Mitochondrial ribosomal protein L43 (MRPL43) in Chlorocebus sabaeus

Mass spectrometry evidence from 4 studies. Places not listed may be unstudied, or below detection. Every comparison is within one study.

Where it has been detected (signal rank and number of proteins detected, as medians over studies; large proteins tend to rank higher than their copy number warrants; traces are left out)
• COS-7 cells; #1400 of 7900 (1 study)
• Vero E6 cells (Chlorocebus sabaeus with Severe acute respiratory syndrome coronavirus 2); #1700 of 4400 (3 studies, 1600 to 3900)
• Vero E6 cells; #3900 of 6100 (1 study)